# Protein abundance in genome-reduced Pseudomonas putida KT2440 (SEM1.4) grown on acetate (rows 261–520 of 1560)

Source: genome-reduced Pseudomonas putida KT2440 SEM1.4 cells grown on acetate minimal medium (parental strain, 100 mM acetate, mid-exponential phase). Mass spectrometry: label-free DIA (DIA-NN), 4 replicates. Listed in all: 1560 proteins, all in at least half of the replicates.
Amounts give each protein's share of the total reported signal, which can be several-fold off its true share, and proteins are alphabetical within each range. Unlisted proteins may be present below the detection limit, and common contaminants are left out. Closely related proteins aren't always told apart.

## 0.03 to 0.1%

| Gene | Description |
| --- | --- |
| acdA | Acyl-CoA dehydrogenase |
| aceF | Acetyltransferase component of pyruvate dehydrogenase complex |
| adk | Adenylate kinase |
| ahpC | Alkyl hydroperoxide reductase, C subunit |
| algY | Alginate biosynthesis negative regulator, serine protease AlgY |
| amn | AMP nucleosidase |
| arcC | Carbamate kinase |
| argD | Acetylornithine aminotransferase |
| aroC | Chorismate synthase |
| aroF-1 | Phospho-2-dehydro-3-deoxyheptonate aldolase |
| asd | Aspartate-semialdehyde dehydrogenase |
| atpE | ATP synthase subunit c |
| atpH | ATP synthase subunit delta |
| bamA | Outer membrane protein assembly factor BamA |
| bamD | Outer membrane protein assembly factor BamD |
| ccoP-1 | Cbb3-type cytochrome c oxidase subunit |
| clpP | ATP-dependent Clp protease proteolytic subunit |
| cti | Esterified fatty acid cis/trans isomerase |
| cysB | Transcriptional regulator CysB |
| cysD | Sulfate adenylyltransferase subunit 2 |
| cysH | Phosphoadenosine phosphosulfate reductase |
| dapA | 4-hydroxy-tetrahydrodipicolinate synthase |
| dapB | 4-hydroxy-tetrahydrodipicolinate reductase |
| der | GTPase Der |
| dksA | RNA polymerase-binding transcription factor DksA |
| dnaJ | Chaperone protein DnaJ |
| fabA | 3-hydroxydecanoyl-[acyl-carrier-protein] dehydratase |
| fadB | Fatty acid oxidation complex subunit alpha |
| fadB1x | Enoyl-CoA hydratase/isomerase FadB1x |
| fbp | Fructose-1,6-bisphosphatase class 1 |
| ffh | Signal recognition particle protein |
| fklB-2 | Peptidyl-prolyl cis-trans isomerase |
| fpr | Ferredoxin--NADP reductase |
| fpvA | Outer membrane ferripyoverdine receptor |
| frr | Ribosome-recycling factor |
| fruR | Fructose transport system repressor FruR |
| ftsH | ATP-dependent zinc metalloprotease FtsH |
| ftsY | Signal recognition particle receptor FtsY |
| ftsZ | Cell division protein FtsZ |
| fur | Transcriptional regulator Fur |
| galU | UTP--glucose-1-phosphate uridylyltransferase |
| gatA | Glutamyl-tRNA(Gln) amidotransferase subunit A |
| gatB | Aspartyl/glutamyl-tRNA(Asn/Gln) amidotransferase subunit B |
| gcvP1 | Glycine dehydrogenase (decarboxylating) 1 |
| glmM | Phosphoglucosamine mutase |
| glmS | Glutamine--fructose-6-phosphate aminotransferase [isomerizing] |
| glmU | Bifunctional protein GlmU |
| glnS | Glutamine--tRNA ligase |
| gltD | Glutamate synthase, small subunit |
| gltX | Glutamate--tRNA ligase |
| glyQ | Glycine--tRNA ligase alpha subunit |
| hemL | Glutamate-1-semialdehyde 2,1-aminomutase |
| hemY | HemY protein |
| hflK | HflK protein |
| hisG | ATP phosphoribosyltransferase |
| hisZ | ATP phosphoribosyltransferase regulatory subunit |
| hom | Homoserine dehydrogenase |
| infA | Translation initiation factor IF-1 |
| ispB | Octylprenyl diphosphate synthase |
| ispG | 4-hydroxy-3-methylbut-2-en-1-yl diphosphate synthase (flavodoxin) |
| lepA | Elongation factor 4 |
| lon-1 | Lon protease |
| lptE | LPS-assembly lipoprotein LptE |
| lpxC | UDP-3-O-acyl-N-acetylglucosamine deacetylase |
| lysA-2 | Diaminopimelate decarboxylase |
| metF | Methylenetetrahydrofolate reductase |
| metH | 5-methyltetrahydrofolate--homocysteine methyltransferase |
| metY | O-acetylhomoserine sulfhydrylase |
| metZ | O-succinylhomoserine sulfhydrylase |
| mfd | Transcription-repair-coupling factor |
| mpl | UDP-N-acetylmuramate:L-alanyl-gamma-D-glutamyl-meso-diaminopimelate ligase |
| mreB | Rod shape-determining protein MreB |
| murA | UDP-N-acetylglucosamine 1-carboxyvinyltransferase |
| nadE | NH(3)-dependent NAD(+) synthetase |
| nrdB | Ribonucleoside-diphosphate reductase subunit beta |
| nspC | Carboxynorspermidine/carboxyspermidine decarboxylase |
| nuoE | NADH dehydrogenase I, E subunit |
| nuoH | NADH-quinone oxidoreductase subunit H |
| nuoI | NADH-quinone oxidoreductase subunit I |
| nusG | Transcription termination/antitermination protein NusG |
| obg | GTPase Obg |
| ompH | Outer membrane protein OmpH |
| parC | DNA topoisomerase 4 subunit A |
| petA | Ubiquinol-cytochrome c reductase iron-sulfur subunit |
| petC | Ubiquinol--cytochrome c reductase, cytochrome c1 |
| pheS | Phenylalanine--tRNA ligase alpha subunit |
| phoP | Transcriptional regulatory protein PhoP |
| potF-2 | Putrescine ABC transporter, periplasmic putrescine-binding protein |
| ppc | Phosphoenolpyruvate carboxylase |
| ppiB | Peptidyl-prolyl cis-trans isomerase |
| ppk | Polyphosphate kinase |
| ppx | Exopolyphosphatase |
| PP_0018 | TIGR04255 family protein |
| PP_0188 | Uroporphyrin-III C-methyltransferase, putative |
| PP_0245 | S1 RNA binding domain protein |
| PP_0258 | LysM domain protein |
| PP_0287 | AsmA domain-containing protein |
| PP_0368 | Acyl-CoA dehydrogenase, putative |
| PP_0564 | DUF2333 family protein |
| PP_0570 | Extracellular protein, putative |
| PP_0680 | ATP-dependent protease, putative |
| PP_0693 | Chromosome partitioning protein ParA |
| PP_0753 | Lipoprotein, putative |
| PP_0765 | Adhesin |
| PP_0909 | Imelysin-like domain-containing protein |
| PP_1121 | OmpA family protein |
| PP_1131 | Outer membrane lipoprotein, putative |
| PP_1238 | Lipoprotein, putative |
| PP_1246 | Conserved domain protein |
| PP_1309 | Z-ring associated protein G |
| PP_1588 | Aminotransferase, class I |
| PP_1659 | Cytochrome C |
| PP_1661 | Dehydrogenase subunit, putative |
| PP_1770 | 3-phosphoshikimate 1-carboxyvinyltransferase |
| PP_1776 | Mannose-6-phosphate isomerase/mannose-1-phosphate guanylyltransferase |
| PP_1780 | Mannosyltransferase, putative |
| PP_1787 | Tetratricopeptide repeat protein |
| PP_1791 | Aldolase/synthase, putative |
| PP_1826 | Hydrolase, isochorismatase family |
| PP_1993 | Motility protein fimV |
| PP_2080 | NAD-specific glutamate dehydrogenase |
| PP_2084 | Putative 4-hydroxy-4-methyl-2-oxoglutarate aldolase |
| PP_2099 | DUF469 domain-containing protein |
| PP_2105 | DUF883 domain-containing protein |
| PP_2131 | ABC transporter, ATP-binding protein |
| PP_2320 | L,D-TPase catalytic domain-containing protein |
| PP_2335 | Citrate synthase |
| PP_2336 | Aconitate hydratase, putative |
| PP_2875 | Uncharacterized protein |
| PP_2947 | Transcriptional regulator MvaT, P16 subunit, putative |
| PP_3088 | ImpA N-terminal domain-containing protein |
| PP_3090 | OmpA domain protein |
| PP_3092 | Type IV / VI secretion system DotU domain-containing protein |
| PP_3093 | Type VI secretion system baseplate subunit TssK |
| PP_3094 | Type VI secretion system lipoprotein TssJ |
| PP_3108 | Rhs-related protein |
| PP_3578 | Phosphoglucomutase, alpha-D-glucose phosphate-specific |
| PP_3691 | DNA helicase-related protein |
| PP_3775 | Sarcosine oxidase, putative |
| PP_3777 | Methyltransferase domain-containing protein |
| PP_3988 | ATP-binding protein |
| PP_4034 | N-carbamoyl-beta-alanine amidohydrolase, putative |
| PP_4038 | Dihydroorotate dehydrogenase family protein |
| PP_4178 | Dienelactone hydrolase family protein |
| PP_4203 | Electron transfer flavoprotein-ubiquinone oxidoreductase, putative |
| PP_4448 | Helicase HerA central domain-containing protein |
| PP_4506 | Nitroreductase family protein |
| PP_4532 | ATP-dependent RNA helicase, DEAD box family |
| PP_4545 | 3-oxoacyl-(Acyl-carrier-protein) synthase III, putative |
| PP_4570 | Aspartyl/asparaginy/proline hydroxylase domain-containing protein |
| PP_4684 | Aminoglycoside phosphotransferase domain-containing protein |
| PP_4944 | Carbamoyltransferase, NodU family |
| PP_5024 | Amino acid ABC transporter, periplasmic amino acid-binding protein |
| PP_5077 | SPOR domain-containing protein |
| PP_5232 | Transcriptional regulator SutA RNAP-binding domain-containing protein |
| PP_5234 | Nitrogen regulatory protein P-II |
| PP_5309 | Transcriptional regulator, LysR family |
| PP_5365 | Cyclopropane-fatty-acyl-phospholipid synthase, putative |
| PP_5395 | N(4)-bis(aminopropyl)spermidine synthase C-terminal domain-containing protein |
| proA | Gamma-glutamyl phosphate reductase |
| proB | Glutamate 5-kinase |
| prpB | 2-methylisocitrate lyase |
| ptsP | Phosphoenolpyruvate-protein phosphotransferase PtsP |
| purC | Phosphoribosylaminoimidazole-succinocarboxamide synthase |
| purE | N5-carboxyaminoimidazole ribonucleotide mutase |
| purT | Formate-dependent phosphoribosylglycinamide formyltransferase |
| purU-2 | Formyltetrahydrofolate deformylase |
| pyrB | Aspartate carbamoyltransferase catalytic subunit |
| pyrC | Dihydroorotase |
| pyrH | Uridylate kinase |
| qor-1 | Quinone oxidoreductase |
| rapA | RNA polymerase-associated protein RapA |
| rdgC | Recombination-associated protein RdgC |
| recA | Protein RecA |
| relA | GTP pyrophosphokinase |
| ribBA-1 | 3,4-dihydroxy-2-butanone 4-phosphate synthase |
| rmlA | Glucose-1-phosphate thymidylyltransferase |
| rmlB | dTDP-glucose 4,6-dehydratase |
| rpe | Ribulose-phosphate 3-epimerase |
| rpmD | Large ribosomal subunit protein uL30 |
| rpmG | Large ribosomal subunit protein bL33 |
| rpmI | Large ribosomal subunit protein bL35 |
| rpoZ | DNA-directed RNA polymerase subunit omega |
| sdhD | Succinate dehydrogenase, hydrophobic membrane anchor protein |
| secD | Protein translocase subunit SecD |
| secY | Protein translocase subunit SecY |
| serB | Phosphoserine phosphatase |
| serC | Phosphoserine aminotransferase |
| suhB | Extragenic suppressor protein SuhB |
| thiG | Thiazole synthase |
| tpx | Probable thiol peroxidase |
| trpB | Tryptophan synthase beta chain |
| trpS | Tryptophan--tRNA ligase |
| trx-2 | Thioredoxin |
| trxB | Thioredoxin reductase |
| tyrB-2 | Aromatic-amino-acid aminotransferase |
| tyrS | Tyrosine--tRNA ligase |
| vacB | Ribonuclease R |
| yajC | Preprotein translocase, YajC subunit |
| ychF | Ribosome-binding ATPase YchF |
| yidC | Membrane protein insertase YidC |
| zipA | Cell division protein ZipA |

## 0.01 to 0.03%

| Gene | Protein name |
| --- | --- |
| algZ | Alginate biosynthesis transcriptional activator |
| anr | Transcriptional regulator Anr |
| argF | Ornithine carbamoyltransferase |
| argJ | Arginine biosynthesis bifunctional protein ArgJ |
| betA | Oxygen-dependent choline dehydrogenase |
| cbpA | Curved DNA-binding protein |
| cspA-1 | Cold shock protein CspA |
| fabD | Malonyl CoA-acyl carrier protein transacylase |
| fklB-1 | Peptidyl-prolyl cis-trans isomerase |
| folD2 | Bifunctional protein FolD 2 |
| ftsA | Cell division protein ftsA |
| fumC | Fumarate hydratase class II |
| glnE | Bifunctional glutamine synthetase adenylyltransferase/adenylyl-removing enzyme |
| gor | Glutathione reductase |
| gpsA | Glycerol-3-phosphate dehydrogenase [NAD(P)+] |
| gshB | Glutathione synthetase |
| hemN | Coproporphyrinogen-III oxidase |
| hisC | Histidinol-phosphate aminotransferase |
| hldE | Bifunctional protein HldE |
| hpf | Ribosome hibernation promoting factor |
| ligA | DNA ligase |
| lsfA | Antioxidant protein LsfA |
| parB | Probable chromosome-partitioning protein ParB |
| pdxJ | Pyridoxine 5'-phosphate synthase |
| pheA | Chorismate mutase/prephenate dehydratase |
| pmbA | PmbA protein |
| polA | DNA polymerase I |
| potG | Polyamine-transporting ATPase |
| PP_0725 | TPR domain protein |
| PP_0750 | Aminopeptidase |
| PP_0855 | Ancillary SecYEG translocon subunit |
| PP_0864 | Ornithine decarboxylase, putative |
| PP_1099 | Cold-shock domain family protein |
| PP_1230 | DUF945 domain-containing protein |
| PP_1291 | PhoH family protein |
| PP_1763 | Oxidoreductase, short chain dehydrogenase/reductase family |
| PP_1845 | Enoyl-CoA hydratase/isomerase family protein |
| PP_1872 | Aminotransferase, class I |
| PP_3100 | Type VI secretion protein |
| PP_3781 | Oxygen-independent Coproporphyrinogen III oxidase family protein |
| PP_3784 | Conserved domain protein |
| PP_4573 | ATPase, AAA family |
| PP_4787 | PhoH family protein |
| PP_5058 | Carboxyl-terminal protease |
| PP_5206 | Membrane fusion protein |
| PP_5278 | Aldehyde dehydrogenase family protein |
| purD | Phosphoribosylamine--glycine ligase |
| purK | N5-carboxyaminoimidazole ribonucleotide synthase |
| pyrD | Dihydroorotate dehydrogenase (quinone) |
| rsfS | Ribosomal silencing factor RsfS |
| speA | Biosynthetic arginine decarboxylase |
| surA | Chaperone SurA |
| topA | DNA topoisomerase 1 |
| trpA | Tryptophan synthase alpha chain |
| trpD | Anthranilate phosphoribosyltransferase |
| trx-1 | Thioredoxin |
| ttg2C | Toluene tolerance ABC transporter, periplasmic substrate-binding protein |
| ubiE | Ubiquinone/menaquinone biosynthesis C-methyltransferase UbiE |